**Ubxn2b UBX domain-containing protein 2B, Rattus norvegicus [P0C627]**

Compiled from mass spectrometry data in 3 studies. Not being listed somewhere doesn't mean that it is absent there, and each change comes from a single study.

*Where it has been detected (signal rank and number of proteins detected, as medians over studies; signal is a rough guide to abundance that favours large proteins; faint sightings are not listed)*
* hippocampus  no. 4000 of 8500 (2 studies)
* INS-1E cells  no. 5600 of 10000 (1 study)

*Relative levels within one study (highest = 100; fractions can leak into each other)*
* fractions of INS-1E cells: cytoplasm 100, whole 46

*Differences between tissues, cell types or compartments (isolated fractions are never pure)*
* Rattus norvegicus INS-1E cells; cytoplasm vs total lysate: 1.7-fold higher (n=3)